## Protein content of human Caki-1 renal carcinoma cells carrying a control shRNA [1-415 of 1245]

Caki-1 is a human clear cell renal cell carcinoma line. These cells carried a non-targeting control shRNA delivered by lentivirus and selected with puromycin. They were lysed whole, and their proteins were measured by label-free mass spectrometry.

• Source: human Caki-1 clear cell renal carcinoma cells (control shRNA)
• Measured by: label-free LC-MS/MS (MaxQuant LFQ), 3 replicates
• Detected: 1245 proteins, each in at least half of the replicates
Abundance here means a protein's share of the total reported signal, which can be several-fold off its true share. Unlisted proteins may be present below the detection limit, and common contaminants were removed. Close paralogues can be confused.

Rank	Gene	Description	Share (%)
1	H2BC14/H2BC15/H2BC9/…	Histone H2B type 1-M	4.4
2	ACTG1	Actin, cytoplasmic 2	3.6
3	H2AC14/H2AC12/H2AJ/…	Histone H2A type 1-J	2.6
4	ACTC1/ACTA1/ACTG2/…	Actin, alpha cardiac muscle 1	1.7
5	GAPDH	Glyceraldehyde-3-phosphate dehydrogenase	1.6
6	HSPD1	60 kDa heat shock protein, mitochondrial	1.4
7	TUBA1B	Tubulin alpha-1B chain	1.4
8	VIM	Vimentin	1.2
9	TUBB4B	Tubulin beta-4B chain	1.2
10	S100A11	Protein S100-A11	1.2
11	EEF1A1/EEF1A1P5	Elongation factor 1-alpha 1	1.1
12	ANXA2/ANXA2P2	Annexin A2	1.1
13	ENO1	Alpha-enolase	1
14	NPM1	Nucleophosmin	0.95
15	H3C15	Histone H3.2	0.93
16	PPIA	Peptidyl-prolyl cis-trans isomerase A	0.93
17	PKM	Pyruvate kinase PKM	0.87
18	LDHA	L-lactate dehydrogenase A chain	0.82
19	CFL1	Cofilin-1	0.74
20	CALM1/CALM2/CALM3	Calmodulin-1	0.69
21	TMSB4X	Thymosin beta-4	0.68
22	CACYBP	Calcyclin-binding protein	0.65
23	AKR1A1	Aldo-keto reductase family 1 member A1	0.63
24	HSPA8	Heat shock cognate 71 kDa protein	0.62
25	TMSB10	Thymosin beta-10	0.59
26	HSP90AB1	Heat shock protein HSP 90-beta	0.59
27	H4C1	Histone H4	0.58
28	YWHAZ	14-3-3 protein zeta/delta	0.55
29	EEF2	Elongation factor 2	0.53
30	ANXA5	Annexin A5	0.53
31	S100A6	Protein S100-A6	0.53
32	YWHAQ	14-3-3 protein theta	0.49
33	TKT	Transketolase	0.46
34	PGAM1	Phosphoglycerate mutase 1	0.46
35	AKR1B1	Aldo-keto reductase family 1 member B1	0.45
36	P4HB	Protein disulfide-isomerase	0.45
37	ALDOA	Fructose-bisphosphate aldolase A	0.44
38	GSTP1	Glutathione S-transferase P	0.43
39	PFN1	Profilin-1	0.41
40	TUBB	Tubulin beta chain	0.41
41	TPI1	Triosephosphate isomerase	0.41
42	NCL	Nucleolin	0.4
43	PRDX1	Peroxiredoxin-1	0.38
44	RPLP1	Large ribosomal subunit protein P1	0.37
45	LDHB	L-lactate dehydrogenase B chain	0.37
46	GPI	Glucose-6-phosphate isomerase	0.36
47	TXN	Thioredoxin	0.34
48	NME2/NME2P1	Nucleoside diphosphate kinase B	0.34
49	MYL6	Myosin light polypeptide 6	0.33
50	ANXA1	Annexin A1	0.32
51	HSPA5	Endoplasmic reticulum chaperone BiP	0.32
52	CSE1L	Exportin-2	0.32
53	ATP5F1A	ATP synthase F(1) complex subunit alpha, mitochondrial	0.32
54	HSPB1	Heat shock protein beta-1	0.32
55	ACTN4	Alpha-actinin-4	0.31
56	H3-3A	Histone H3.3	0.31
57	CTSD	Cathepsin D	0.3
58	PDIA6	Protein disulfide-isomerase A6	0.29
59	ATP5F1B	ATP synthase F(1) complex subunit beta, mitochondrial	0.29
60	TAGLN2	Transgelin-2	0.28
61	MT2A	Metallothionein-2	0.28
62	HSPE1	10 kDa heat shock protein, mitochondrial	0.27
63	SOD2	Superoxide dismutase [Mn], mitochondrial	0.27
64	HNRNPA2B1	Heterogeneous nuclear ribonucleoproteins A2/B1	0.27
65	CLTC	Clathrin heavy chain 1	0.26
66	PGK1	Phosphoglycerate kinase 1	0.26
67	EEF1D	Elongation factor 1-delta	0.26
68	AHNAK	Neuroblast differentiation-associated protein AHNAK	0.26
69	TPD52L2	Tumor protein D54	0.26
70	RPS7	Small ribosomal subunit protein eS7	0.25
71	TPM3	Tropomyosin 3	0.24
72	RPL7	Large ribosomal subunit protein uL30	0.23
73	HNRNPA1	Heterogeneous nuclear ribonucleoprotein A1	0.23
74	EIF4A1	Eukaryotic initiation factor 4A-I	0.23
75	UCHL1	Ubiquitin carboxyl-terminal hydrolase isozyme L1	0.23
76	FASN	Fatty acid synthase	0.23
77	SLC25A5	ADP/ATP translocase 2	0.23
78	HNRNPU	Heterogeneous nuclear ribonucleoprotein U	0.22
79	LGALS1	Galectin-1	0.22
80	RPSA	Small ribosomal subunit protein uS2	0.22
81	GLS	Glutaminase kidney isoform, mitochondrial	0.22
82	SUMO2	Small ubiquitin-related modifier 2	0.21
83	PSAP	Prosaposin	0.21
84	PRDX5	Peroxiredoxin-5, mitochondrial	0.21
85	GOT2	Aspartate aminotransferase, mitochondrial	0.21
86	HNRNPK	Heterogeneous nuclear ribonucleoprotein K	0.21
87	MIF	Macrophage migration inhibitory factor	0.21
88	RPL27A	Large ribosomal subunit protein uL15	0.21
89	TUBA1A/TUBA3D/TUBA3C	Tubulin alpha-1A chain	0.2
90	H1-2	Histone H1.2	0.2
91	HSPA6/HSPA7	Heat shock 70 kDa protein 6	0.2
92	SLC3A2	Amino acid transporter heavy chain SLC3A2	0.2
93	CCT7	T-complex protein 1 subunit eta	0.2
94	RPS5	Small ribosomal subunit protein uS7	0.19
95	G6PD	Glucose-6-phosphate 1-dehydrogenase	0.19
96	CCT3	T-complex protein 1 subunit gamma	0.19
97	TLN1	Talin-1	0.19
98	PDIA3	Protein disulfide-isomerase A3	0.19
99	LRPPRC	Leucine-rich PPR motif-containing protein, mitochondrial	0.19
100	RPLP2	Large ribosomal subunit protein P2	0.19
101	H2AC6/H2AC25/H2AC4	Histone H2A type 1-C	0.19
102	HSPA9	Stress-70 protein, mitochondrial	0.19
103	RPL23A	Large ribosomal subunit protein uL23	0.18
104	RAN	GTP-binding nuclear protein Ran	0.18
105	ANXA6	Annexin A6	0.18
106	RPS12	Small ribosomal subunit protein eS12	0.18
107	EIF1	Eukaryotic translation initiation factor 1	0.18
108	MYH9	Myosin-9	0.17
109	HSP90B1	Endoplasmin	0.17
110	SUB1	Activated RNA polymerase II transcriptional coactivator p15	0.17
111	PDIA4	Protein disulfide-isomerase A4	0.17
112	HSP90AB2P	Putative heat shock protein HSP 90-beta 2	0.17
113	RPL4	Large ribosomal subunit protein uL4	0.17
114	HSP90AA1	Heat shock protein HSP 90-alpha	0.16
115	RPL22	Large ribosomal subunit protein eL22	0.16
116	RPL18	Large ribosomal subunit protein eL18	0.16
117	VCP	Transitional endoplasmic reticulum ATPase	0.16
118	RPL23	Large ribosomal subunit protein uL14	0.16
119	SERPINH1	Serpin H1	0.16
120	NAMPT	Nicotinamide phosphoribosyltransferase	0.16
121	MDH2	Malate dehydrogenase, mitochondrial	0.16
122	SET/SETSIP	Protein SET	0.16
123	NAP1L1	Nucleosome assembly protein 1-like 1	0.15
124	RPL32	Large ribosomal subunit protein eL32	0.15
125	HMGB1/HMGB1P1	High mobility group protein B1	0.15
126	CA2	Carbonic anhydrase 2	0.15
127	RPL31	Large ribosomal subunit protein eL31	0.15
128	SNRPD1	Small nuclear ribonucleoprotein Sm D1	0.15
129	TXNRD1	Thioredoxin reductase 1, cytoplasmic	0.15
130	RPS6	Small ribosomal subunit protein eS6	0.14
131	VCL	Vinculin	0.14
132	RTN4	Reticulon-4	0.14
133	TPT1	Translationally-controlled tumor protein	0.14
134	PCBP1	Poly(rC)-binding protein 1	0.14
135	RPL10	Large ribosomal subunit protein uL16	0.14
136	HSPA4	Heat shock 70 kDa protein 4	0.14
137	VDAC1	Non-selective voltage-gated ion channel VDAC1	0.14
138	FLNA	Filamin-A	0.14
139	NACA	Nascent polypeptide-associated complex subunit alpha	0.14
140	RPS17	Small ribosomal subunit protein eS17	0.14
141	BTF3	Transcription factor BTF3	0.14
142	CCT5	T-complex protein 1 subunit epsilon	0.13
143	BDH2	Dehydrogenase/reductase SDR family member 6	0.13
144	ITGB1	Integrin beta-1	0.13
145	CLIC1	Chloride intracellular channel protein 1	0.13
146	CANX	Calnexin	0.13
147	YWHAG	14-3-3 protein gamma	0.13
148	S100A10	Protein S100-A10	0.13
149	CCT6A	T-complex protein 1 subunit zeta	0.13
150	PTMA	Prothymosin alpha	0.13
151	EEF1B2	Elongation factor 1-beta	0.13
152	PCBP2	Poly(rC)-binding protein 2	0.13
153	DHX9	ATP-dependent RNA helicase A	0.13
154	CALR	Calreticulin	0.12
155	RPL11	Large ribosomal subunit protein uL5	0.12
156	GDI2	Rab GDP dissociation inhibitor beta	0.12
157	CAP1	Adenylyl cyclase-associated protein 1	0.12
158	HNRNPH1	Heterogeneous nuclear ribonucleoprotein H	0.12
159	HSPA1A/HSPA1B	Heat shock 70 kDa protein 1A	0.12
160	SYNE2	Nesprin-2	0.12
161	HNRNPC	Heterogeneous nuclear ribonucleoproteins C1/C2	0.12
162	RPS10	Small ribosomal subunit protein eS10	0.12
163	LMNA	Prelamin-A/C	0.12
164	EEF1G	Elongation factor 1-gamma	0.12
165	SRSF3	Serine/arginine-rich splicing factor 3	0.12
166	KPNB1	Importin subunit beta-1	0.12
167	MVP	Major vault protein	0.12
168	RPL14	Large ribosomal subunit protein eL14	0.11
169	ACLY	ATP-citrate synthase	0.11
170	YA61	glyceraldehyde-3-phosphate dehydrogenase (NADP(+)) (phosphorylating)	0.11
171	CCT2	T-complex protein 1 subunit beta	0.11
172	PRDX6	Peroxiredoxin-6	0.11
173	SLC25A6	ADP/ATP translocase 3	0.11
174	PTBP1	Polypyrimidine tract-binding protein 1	0.11
175	RPS8	Small ribosomal subunit protein eS8	0.11
176	HINT1	Adenosine 5'-monophosphoramidase HINT1	0.11
177	PPA1	Inorganic pyrophosphatase	0.11
178	RACK1	Small ribosomal subunit protein RACK1	0.11
179	UBA1	Ubiquitin-like modifier-activating enzyme 1	0.11
180	RAB1A	Ras-related protein Rab-1A	0.11
181	HNRNPF	Heterogeneous nuclear ribonucleoprotein F	0.11
182	MSN	Moesin	0.11
183	COTL1	Coactosin-like protein	0.11
184	STIP1	Stress-induced-phosphoprotein 1	0.11
185	KRT18	Keratin, type I cytoskeletal 18	0.1
186	RPL26/RPL26L1	Large ribosomal subunit protein uL24	0.1
187	ANPEP	Aminopeptidase N	0.1
188	ANXA4	Annexin A4	0.1
189	TUBB6	Tubulin beta-6 chain	0.1
190	PLEC	Plectin	0.1
191	RPS25	Small ribosomal subunit protein eS25	0.1
192	MATR3	Matrin-3	0.1
193	HMGA1	High mobility group protein HMG-I/HMG-Y	0.1
194	CAPNS1	Calpain small subunit 1	0.1
195	PHB1	Prohibitin 1	0.1
196	OLA1	Obg-like ATPase 1	0.1
197	RPL3	Large ribosomal subunit protein uL3	0.099
198	FH	Fumarate hydratase, mitochondrial	0.098
199	RPL6	Large ribosomal subunit protein eL6	0.097
200	B2M	Beta-2-microglobulin	0.097
201	RPS18	Small ribosomal subunit protein uS13	0.097
202	CS	Citrate synthase, mitochondrial	0.096
203	XRCC5	X-ray repair cross-complementing protein 5	0.096
204	ARL1	ADP-ribosylation factor-like protein 1	0.096
205	YWHAE	14-3-3 protein epsilon	0.096
206	H2BC21/H2BC3/H2BC17	Histone H2B type 2-E	0.096
207	EIF5A/EIF5A2/EIF5AL1	Eukaryotic translation initiation factor 5A-1	0.095
208	TXNDC5	Thioredoxin domain-containing protein 5	0.094
209	RPS11	Small ribosomal subunit protein uS17	0.094
210	RPL38	Large ribosomal subunit protein eL38	0.094
211	RPS20	Small ribosomal subunit protein uS10	0.093
212	SEC22B	Vesicle-trafficking protein SEC22b	0.093
213	DDX21	Nucleolar RNA helicase 2	0.093
214	RPL13	Large ribosomal subunit protein eL13	0.092
215	PAICS	Bifunctional phosphoribosylaminoimidazole carboxylase/phosphoribosylaminoimidazole succinocarboxamide synthetase	0.092
216	RPL17	Large ribosomal subunit protein uL22	0.092
217	RPS27A	Ubiquitin-ribosomal protein eS31 fusion protein	0.092
218	RPS15	Small ribosomal subunit protein uS19	0.091
219	RPS23	Small ribosomal subunit protein uS12	0.091
220	DPY30	Protein dpy-30 homolog	0.091
221	ACTR3	Actin-related protein 3	0.091
222	USP14	Ubiquitin carboxyl-terminal hydrolase 14	0.09
223	TCP1	T-complex protein 1 subunit alpha	0.089
224	RPS24	Small ribosomal subunit protein eS24	0.089
225	RPS2	Small ribosomal subunit protein uS5	0.088
226	RPL15	Large ribosomal subunit protein eL15	0.088
227	SRP14	Signal recognition particle 14 kDa protein	0.087
228	RAB10	Ras-related protein Rab-10	0.087
229	XRCC6	X-ray repair cross-complementing protein 6	0.086
230	RPS4X	Small ribosomal subunit protein eS4, X isoform	0.086
231	CD44	CD44 antigen	0.085
232	SOD1	Superoxide dismutase [Cu-Zn]	0.084
233	RPL7A	Large ribosomal subunit protein eL8	0.084
234	DDOST	Dolichyl-diphosphooligosaccharide--protein glycosyltransferase 48 kDa subunit	0.084
235	JPT1	Jupiter microtubule associated homolog 1	0.084
236	RPL27	Large ribosomal subunit protein eL27	0.084
237	HNRNPD	Heterogeneous nuclear ribonucleoprotein D0	0.084
238	RPL8	Large ribosomal subunit protein uL2	0.083
239	H1-5	Histone H1.5	0.083
240	RPL28	Large ribosomal subunit protein eL28	0.083
241	EEF1A2	Elongation factor 1-alpha 2	0.083
242	RPL21	Large ribosomal subunit protein eL21	0.082
243	ARF3/ARF1	ADP-ribosylation factor 3	0.081
244	RPL29	Large ribosomal subunit protein eL29	0.081
245	UGDH	UDP-glucose 6-dehydrogenase	0.08
246	YWHAB	14-3-3 protein beta/alpha	0.08
247	H2AC1/H2AX	Histone H2A type 1-A	0.08
248	ANP32B	Acidic leucine-rich nuclear phosphoprotein 32 family member B	0.08
249	TUFM	Elongation factor Tu, mitochondrial	0.079
250	PARK7	Parkinson disease protein 7	0.078
251	DYNC1H1	Cytoplasmic dynein 1 heavy chain 1	0.078
252	ATIC	Bifunctional purine biosynthesis protein ATIC	0.078
253	DDX3X	ATP-dependent RNA helicase DDX3X	0.078
254	EHD1	EH domain-containing protein 1	0.078
255	LMNB1	Lamin-B1	0.077
256	PPIB	Peptidyl-prolyl cis-trans isomerase B	0.077
257	AK2	Adenylate kinase 2, mitochondrial	0.077
258	RPLP0/RPLP0P6	Large ribosomal subunit protein uL10	0.077
259	CAPG	Macrophage-capping protein	0.077
260	TPM1	Tropomyosin alpha-1 chain	0.077
261	RPS3	Small ribosomal subunit protein uS3	0.076
262	RPL30	Large ribosomal subunit protein eL30	0.076
263	SNRPG/SNRPGP15	Small nuclear ribonucleoprotein G	0.076
264	H3C1/H3-4/H3-5	Histone H3.1	0.076
265	RBM3	RNA-binding protein 3	0.075
266	PPP2R1A	Serine/threonine-protein phosphatase 2A 65 kDa regulatory subunit A alpha isoform	0.075
267	RPN1	Dolichyl-diphosphooligosaccharide--protein glycosyltransferase subunit 1	0.075
268	SFPQ	Splicing factor, proline- and glutamine-rich	0.074
269	RPL5	Large ribosomal subunit protein uL18	0.074
270	NOLC1	Nucleolar and coiled-body phosphoprotein 1	0.074
271	RPS3A	Small ribosomal subunit protein eS1	0.074
272	SERBP1	SERPINE1 mRNA-binding protein 1	0.074
273	CRYZ	Quinone oxidoreductase	0.073
274	PTGES3	Prostaglandin E synthase 3	0.073
275	RPN2	Dolichyl-diphosphooligosaccharide--protein glycosyltransferase subunit 2	0.073
276	SEPTIN2	Septin-2	0.073
277	TALDO1	Transaldolase	0.073
278	IPO5	Importin-5	0.072
279	PSMB6	Proteasome subunit beta type-6	0.071
280	ARHGDIA	Rho GDP-dissociation inhibitor 1	0.071
281	RPS16	Small ribosomal subunit protein uS9	0.071
282	KPNA2	Importin subunit alpha-1	0.071
283	GSTO1	Glutathione S-transferase omega-1	0.07
284	LRRC59	Leucine-rich repeat-containing protein 59	0.07
285	RPS14	Small ribosomal subunit protein uS11	0.07
286	RPS26/RPS26P11	Small ribosomal subunit protein eS26	0.07
287	NQO1	NAD(P)H dehydrogenase [quinone] 1	0.07
288	PRKDC	DNA-dependent protein kinase catalytic subunit	0.07
289	PGD	6-phosphogluconate dehydrogenase, decarboxylating	0.07
290	AKR1C3	Aldo-keto reductase family 1 member C3	0.069
291	SMS	Spermine synthase	0.069
292	HSPH1	Heat shock protein 105 kDa	0.069
293	TUBA1C	Tubulin alpha-1C chain	0.069
294	CKAP4	Cytoskeleton-associated protein 4	0.069
295	RPL35A	Large ribosomal subunit protein eL33	0.069
296	APRT	Adenine phosphoribosyltransferase	0.069
297	ENAH	Protein enabled homolog	0.068
298	HNRPA3	Heterogeneous nuclear ribonucleoprotein A3	0.068
299	CALU	Calumenin	0.068
300	HNRNPM	Heterogeneous nuclear ribonucleoprotein M	0.068
301	FABP5	Fatty acid-binding protein 5	0.067
302	ADH5	Alcohol dehydrogenase class-3	0.067
303	RPL13A	Large ribosomal subunit protein uL13	0.067
304	RAB1B/RAB1C	Ras-related protein Rab-1B	0.067
305	PSME2	Proteasome activator complex subunit 2	0.067
306	SLC25A3	Solute carrier family 25 member 3	0.066
307	EIF2S1	Eukaryotic translation initiation factor 2 subunit 1	0.066
308	RHOA	Transforming protein RhoA	0.066
309	CYB5B	Cytochrome b5 type B	0.066
310	HSD17B10	3-hydroxyacyl-CoA dehydrogenase type-2	0.066
311	HNRNPL	Heterogeneous nuclear ribonucleoprotein L	0.065
312	ESD	S-formylglutathione hydrolase	0.065
313	FSCN1	Fascin	0.065
314	TUBA4A	Tubulin alpha-4A chain	0.065
315	AARS1	Alanine--tRNA ligase, cytoplasmic	0.065
316	EIF4H	Eukaryotic translation initiation factor 4H	0.065
317	IQGAP1	Ras GTPase-activating-like protein IQGAP1	0.064
318	SSB	Lupus La protein	0.064
319	ACO1	Cytoplasmic aconitate hydratase	0.064
320	YBX1	Y-box-binding protein 1	0.064
321	SH3BGRL3	SH3 domain-binding glutamic acid-rich-like protein 3	0.064
322	RPL12	Large ribosomal subunit protein uL11	0.063
323	HNRNPR	Heterogeneous nuclear ribonucleoprotein R	0.063
324	OTUB1	Ubiquitin thioesterase OTUB1	0.063
325	TUBB4A	Tubulin beta-4A chain	0.063
326	VDAC2	Non-selective voltage-gated ion channel VDAC2	0.062
327	RPS13	Small ribosomal subunit protein uS15	0.062
328	PLIN3	Perilipin-3	0.062
329	ANP32A	Acidic leucine-rich nuclear phosphoprotein 32 family member A	0.062
330	MT-CO2	Cytochrome c oxidase subunit 2	0.062
331	SPTAN1	Spectrin alpha chain, non-erythrocytic 1	0.062
332	EIF3F	Eukaryotic translation initiation factor 3 subunit F	0.062
333	CAPZA1	F-actin-capping protein subunit alpha-1	0.062
334	CDC42	Cell division control protein 42 homolog	0.062
335	CCT8	T-complex protein 1 subunit theta	0.061
336	RPS21	Small ribosomal subunit protein eS21	0.061
337	COPA	Coatomer subunit alpha	0.06
338	HADHA	Trifunctional enzyme subunit alpha, mitochondrial	0.06
339	H2AZ2/H2AZ1	Histone H2A.V	0.06
340	CCT4	T-complex protein 1 subunit delta	0.059
341	RPL24	Large ribosomal subunit protein eL24	0.059
342	MTPN	Myotrophin	0.059
343	RPS27/RPS27L	Small ribosomal subunit protein eS27	0.059
344	PRDX3	Thioredoxin-dependent peroxide reductase, mitochondrial	0.059
345	QPRT	Nicotinate-nucleotide pyrophosphorylase [carboxylating]	0.058
346	MDH1	Malate dehydrogenase, cytoplasmic	0.058
347	RPS9	Small ribosomal subunit protein uS4	0.058
348	FAU	Ubiquitin-like FUBI-ribosomal protein eS30 fusion protein	0.057
349	PAPSS2	Bifunctional 3'-phosphoadenosine 5'-phosphosulfate synthase 2	0.057
350	HNRNPAB	Heterogeneous nuclear ribonucleoprotein A/B	0.057
351	STOM	Stomatin	0.056
352	GLRX3	Glutaredoxin-3	0.056
353	PA2G4	Proliferation-associated protein 2G4	0.056
354	SSBP1	Single-stranded DNA-binding protein, mitochondrial	0.055
355	CTSB	Cathepsin B	0.055
356	HNRNPA3	Heterogeneous nuclear ribonucleoprotein A3	0.055
357	RPL10A	Large ribosomal subunit protein uL1	0.055
358	DDX5	Probable ATP-dependent RNA helicase DDX5	0.055
359	CYB5R3	NADH-cytochrome b5 reductase 3	0.055
360	TBCA	Tubulin-specific chaperone A	0.055
361	PABPC1	Polyadenylate-binding protein 1	0.055
362	KHDRBS1	KH domain-containing, RNA-binding, signal transduction-associated protein 1	0.055
363	NONO	Non-POU domain-containing octamer-binding protein	0.054
364	RPL19	Large ribosomal subunit protein eL19	0.054
365	HDGF	Hepatoma-derived growth factor	0.054
366	RPL35	Large ribosomal subunit protein uL29	0.054
367	MAP1B	Microtubule-associated protein 1B	0.054
368	SYNCRIP	Heterogeneous nuclear ribonucleoprotein Q	0.053
369	KHSRP	Far upstream element-binding protein 2	0.052
370	SEPTIN7	Septin-7	0.052
371	SRSF2	Serine/arginine-rich splicing factor 2	0.052
372	DNAJA2	DnaJ homolog subfamily A member 2	0.052
373	SNRPD2	Small nuclear ribonucleoprotein Sm D2	0.052
374	NPM3	Nucleoplasmin-3	0.052
375	EZR	Ezrin	0.052
376	LASP1	LIM and SH3 domain protein 1	0.052
377	GARS1	Glycine--tRNA ligase	0.052
378	ALYREF	THO complex subunit 4	0.052
379	SPTBN1	Spectrin beta chain, non-erythrocytic 1	0.052
380	ACAT1	Acetyl-CoA acetyltransferase, mitochondrial	0.052
381	AHCY	Adenosylhomocysteinase	0.051
382	RPS19	Small ribosomal subunit protein eS19	0.051
383	SLC7A5	Large neutral amino acids transporter small subunit 1	0.051
384	RPL34	Large ribosomal subunit protein eL34	0.051
385	COPG1	Coatomer subunit gamma-1	0.051
386	SNRPD3	Small nuclear ribonucleoprotein Sm D3	0.051
387	MYL12A/MYL12B	Myosin regulatory light chain 12A	0.05
388	RPS15A	Small ribosomal subunit protein uS8	0.05
389	RPL36	Large ribosomal subunit protein eL36	0.05
390	ATP5PO	ATP synthase peripheral stalk subunit OSCP, mitochondrial	0.05
391	ECHS1	Enoyl-CoA hydratase, mitochondrial	0.049
392	ARHGAP1	Rho GTPase-activating protein 1	0.049
393	PSMC5	26S proteasome regulatory subunit 8	0.049
394	ACTR2	Actin-related protein 2	0.049
395	UBE2N	Ubiquitin-conjugating enzyme E2 N	0.049
396	CPNE1	Copine-1	0.048
397	SQOR	Sulfide:quinone oxidoreductase, mitochondrial	0.048
398	B3KM58	glutaminase	0.048
399	CUTA	Protein CutA	0.048
400	PSMC2	26S proteasome regulatory subunit 7	0.048
401	RAP1B/RAP1A/RAP1BL	Ras-related protein Rap-1b	0.047
402	PHB2	Prohibitin-2	0.047
403	SND1	Staphylococcal nuclease domain-containing protein 1	0.047
404	GMPS	GMP synthase [glutamine-hydrolyzing]	0.047
405	SEC13	Protein SEC13 homolog	0.047
406	RPS28	Small ribosomal subunit protein eS28	0.047
407	EIF4A3	Eukaryotic initiation factor 4A-III	0.047
408	H1-4/H1-1	Histone H1.4	0.046
409	FKBP1A	Peptidyl-prolyl cis-trans isomerase FKBP1A	0.046
410	GDA	Guanine deaminase	0.046
411	FUS	RNA-binding protein FUS	0.046
412	CYCS	Cytochrome c	0.046
413	NIBAN1	Protein Niban 1	0.046
414	GFPT1	Glutamine--fructose-6-phosphate aminotransferase [isomerizing] 1	0.046
415	SDHA	Succinate dehydrogenase [ubiquinone] flavoprotein subunit, mitochondrial	0.046

Glycolytic enzymes rank high, including GAPDH, ENO1, PKM, LDHA, ALDOA, TPI1, PGAM1 and GPI. This fits the strongly glycolytic metabolism typical of clear cell renal carcinoma. Vimentin, annexins and S100 proteins are also prominent alongside histones, actin and tubulins.